Title: Cell-surface proteome of human pancreatic ductal adenocarcinoma cell lines (1 to 221 of 3550)

Intact pancreatic ductal adenocarcinoma cells (CFPAC-1, HPAF-II, SU.86.86, Panc 03.27, MIA PaCa-2 and PANC-1) were labelled with a membrane-impermeable, cleavable biotin reagent. After lysis, the labelled proteins were captured on neutravidin and released by reduction. The captured proteins were fractionated by reversed-phase chromatography, digested with trypsin and identified by LC-MS/MS, with abundance estimated from spectral counts.

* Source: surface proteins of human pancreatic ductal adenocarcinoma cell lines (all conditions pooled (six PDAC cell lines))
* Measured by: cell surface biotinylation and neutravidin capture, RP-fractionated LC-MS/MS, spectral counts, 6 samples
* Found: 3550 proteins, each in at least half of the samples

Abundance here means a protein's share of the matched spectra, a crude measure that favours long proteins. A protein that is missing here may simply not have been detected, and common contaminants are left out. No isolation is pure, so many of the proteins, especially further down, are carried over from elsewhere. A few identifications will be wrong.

AHNAK [Q09666]: 1.9%; ACTB [P60709]: 1.8%; ITGB1 [P05556]: 1.5%; PKM [P14618]: 1.5%; GAPDH [P04406]: 1.3%; NT5E [P21589]: 1.2%; ITGB4 [P16144]: 1.2%; ENO1 [P06733]: 1.2%; FLNB [O75369]: 1.2%; HSPD1 [P10809]: 1%; HLA-A [P04439]: 0.94%; TGM2 [P21980]: 0.93%; MYH9 [P35579]: 0.86%; PLXNB2 [O15031]: 0.71%; EEF1A2 [Q05639]: 0.68%; ITGA2 [P17301]: 0.67%.
EEF2 [P13639]: 0.67%; HSPA8 [P11142]: 0.66%; FLNA [P21333]: 0.65%; ITGA6 [P23229]: 0.64%; FASN [P49327]: 0.63%; ADAM10 [O14672]: 0.63%; ACTA2 [P62736]: 0.58%; ITGAV [P06756]: 0.56%; HSP90AA1 [P07900]: 0.52%; HSP90AB1 [P08238]: 0.51%; TFRC [P02786]: 0.51%; ALCAM [Q13740]: 0.51%, seen in 5 of 6; EGFR [P00533]: 0.51%; RPL11 [P62913]: 0.51%; EPHA2 [P29317]: 0.5%; TUBB [P07437]: 0.48%.
C3 [P01024]: 0.47%; HSPA5 [P11021]: 0.46%; LGALS1 [P09382]: 0.44%; CFL1 [P23528]: 0.43%; MYOF [Q9NZM1]: 0.43%; CALR [P27797]: 0.42%; ITGA3 [P26006]: 0.41%; TUBB4B [P68371]: 0.39%; HSP90B1 [P14625]: 0.39%; ITGB5 [P18084]: 0.39%; CD44 [P16070]: 0.39%; EPCAM [P16422]: 0.39%; TKT [P29401]: 0.37%; UBA1 [P22314]: 0.37%; PDIA4 [P13667]: 0.36%; NCL [P19338]: 0.36%.
CDH17 [Q12864]: 0.35%, seen in 5 of 6; ACTN4 [O43707]: 0.33%; ALDOA [P04075]: 0.33%; PRDX1 [Q06830]: 0.32%; PTPRF [P10586]: 0.32%; CANX [P27824]: 0.3%; TLN1 [Q9Y490]: 0.3%; HSPA9 [P38646]: 0.3%; DSG2 [Q14126]: 0.29%; HSPA1A [P0DMV8]: 0.29%; PDIA3 [P30101]: 0.28%; XRCC5 [P13010]: 0.27%; RPL9 [P32969]: 0.26%; ANXA1 [P04083]: 0.26%; RPN1 [P04843]: 0.26%; BSG [P35613]: 0.26%.
ATP5F1B [P06576]: 0.26%; KRT18 [P05783]: 0.26%; PFN1 [P07737]: 0.25%; SLC3A2 [P08195]: 0.25%; HLA-B [P01889]: 0.25%; EZR [P15311]: 0.25%; TUBA1B [P68363]: 0.25%; LGALS3 [P17931]: 0.24%; PGK1 [P00558]: 0.24%; HADHA [P40939]: 0.24%; AHCY [P23526]: 0.24%; BCAM [P50895]: 0.23%; THBS1 [P07996]: 0.23%; IQGAP1 [P46940]: 0.23%; RPS5 [P46782]: 0.23%; PYGB [P11216]: 0.23%.
HSPG2 [P98160]: 0.22%; RPS3 [P23396]: 0.22%; GANAB [Q14697]: 0.22%; MVP [Q14764]: 0.22%; CAPN1 [P07384]: 0.21%; EEF1G [P26641]: 0.21%; ITGB6 [P18564]: 0.21%, seen in 5 of 6; RNH1 [P13489]: 0.21%; HSPA4 [P34932]: 0.2%; NECTIN2 [Q92692]: 0.2%; ACTBL2 [Q562R1]: 0.19%; MELTF [P08582]: 0.18%; DAG1 [Q14118]: 0.18%; MET [P08581]: 0.18%; ANXA2 [P07355]: 0.18%; CDCP1 [Q9H5V8]: 0.17%.
AGR2 [O95994]: 0.17%; KRT8 [P05787]: 0.17%; SPINT1 [O43278]: 0.17%; XRCC6 [P12956]: 0.17%; DCBLD2 [Q96PD2]: 0.17%; B2M [P61769]: 0.17%; WDR1 [O75083]: 0.16%; CCT8 [P50990]: 0.16%; LDHB [P07195]: 0.16%; JUP [P14923]: 0.16%; ICAM1 [P05362]: 0.16%, seen in 5 of 6; ACTN1 [P12814]: 0.16%; S100A6 [P06703]: 0.16%; VDAC1 [P21796]: 0.16%; AHNAK2 [Q8IVF2]: 0.16%; FSCN1 [Q16658]: 0.15%.
TACSTD2 [P09758]: 0.15%; HYOU1 [Q9Y4L1]: 0.15%; CD109 [Q6YHK3]: 0.15%; F3 [P13726]: 0.15%; HNRNPU [Q00839]: 0.15%; F11R [Q9Y624]: 0.15%; PPIB [P23284]: 0.15%; EPRS1 [P07814]: 0.15%; LGALS3BP [Q08380]: 0.15%; P4HB [P07237]: 0.14%; TCP1 [P17987]: 0.14%; PLXNA1 [Q9UIW2]: 0.14%; ADAM9 [Q13443]: 0.14%; FKBP4 [Q02790]: 0.14%; CTNNA1 [P35221]: 0.13%; CDH2 [P19022]: 0.13%, seen in 5 of 6.
TUBA3C [Q13748]: 0.13%; KPNB1 [Q14974]: 0.13%; LRPPRC [P42704]: 0.13%; HNRNPK [P61978]: 0.13%; RAN [P62826]: 0.12%; ACLY [P53396]: 0.12%; CCT2 [P78371]: 0.12%; HSPB1 [P04792]: 0.12%; ALDH1A3 [P47895]: 0.12%; CAPN2 [P17655]: 0.12%; AGRN [O00468]: 0.12%; NME2 [P22392]: 0.12%; HADHB [P55084]: 0.12%; CKAP4 [Q07065]: 0.12%; ESYT1 [Q9BSJ8]: 0.11%; GSTP1 [P09211]: 0.11%.
GSN [P06396]: 0.11%; POTEE [Q6S8J3]: 0.11%, seen in 4 of 6; CAP1 [Q01518]: 0.11%; SERPINH1 [P50454]: 0.11%; ECH1 [Q13011]: 0.11%; HLA-C [P10321]: 0.11%; RPS19 [P39019]: 0.11%; KTN1 [Q86UP2]: 0.11%; ST14 [Q9Y5Y6]: 0.11%, seen in 5 of 6; LDHA [P00338]: 0.11%; SPTBN1 [Q01082]: 0.11%; PGD [P52209]: 0.11%; CCT3 [P49368]: 0.11%; VDAC2 [P45880]: 0.11%; CTNNB1 [P35222]: 0.11%; KRT19 [P08727]: 0.11%.
PLEC [Q15149]: 0.1%; SLC39A10 [Q9ULF5]: 0.1%; ANXA4 [P09525]: 0.1%; LIMA1 [Q9UHB6]: 0.1%; CD59 [P13987]: 0.1%; HNRNPL [P14866]: 0.1%; UGGT1 [Q9NYU2]: 0.1%; PLAU [P00749]: 0.1%; VCP [P55072]: 0.1%; CAPNS1 [P04632]: 0.099%; SPTAN1 [Q13813]: 0.099%; RPL5 [P46777]: 0.099%; VIM [P08670]: 0.099%; TPI1 [P60174]: 0.098%; ATP5F1A [P25705]: 0.098%; FN1 [P02751]: 0.098%.
ALDH7A1 [P49419]: 0.098%; ATP1A1 [P05023]: 0.097%; GARS1 [P41250]: 0.097%; FUBP1 [Q96AE4]: 0.097%; ASPH [Q12797]: 0.096%; MSN [P26038]: 0.095%; NAMPT [P43490]: 0.095%; PPIA [P62937]: 0.094%; SLC25A5 [P05141]: 0.093%; NPEPPS [P55786]: 0.092%; PPL [O60437]: 0.092%; RPL23 [P62829]: 0.092%; STIP1 [P31948]: 0.091%; MX1 [P20591]: 0.091%; TXN [P10599]: 0.091%; LMNA [P02545]: 0.09%.
COPG1 [Q9Y678]: 0.09%; ACADVL [P49748]: 0.089%; RPS12 [P25398]: 0.088%; PRDX6 [P30041]: 0.087%; RPS10 [P46783]: 0.087%; SF3B1 [O75533]: 0.087%; EIF4A1 [P60842]: 0.087%; ARPC1B [O15143]: 0.087%; BCAP31 [P51572]: 0.085%; EIF4G1 [Q04637]: 0.085%; CCT5 [P48643]: 0.085%; MDH2 [P40926]: 0.085%; TES [Q9UGI8]: 0.085%; CDH1 [P12830]: 0.085%; DSTN [P60981]: 0.085%; G6PD [P11413]: 0.084%.
NPM1 [P06748]: 0.083%; RPLP0 [P05388]: 0.082%; PGAM1 [P18669]: 0.082%; VARS1 [P26640]: 0.082%; CYB5B [O43169]: 0.08%; HNRNPA3 [P51991]: 0.08%; XPO1 [O14980]: 0.08%; ARF4 [P18085]: 0.079%; DDR1 [Q08345]: 0.079%; PARK7 [Q99497]: 0.079%; IARS1 [P41252]: 0.078%; IPO5 [O00410]: 0.078%; PTK7 [Q13308]: 0.078%.

Many integrin chains (ITGB1, ITGB4, ITGA2, ITGA6, ITGAV, ITGA3, ITGB5) rank near the top. So do the surface receptors and adhesion molecules NT5E, HLA-A, EGFR, EPHA2, TFRC, CD44, EPCAM, CDH17 and ALCAM. However, abundant cytoplasmic proteins such as actin, PKM, GAPDH, ENO1 and chaperones rank alongside or above many of these, so the list should not be read as a pure surface proteome.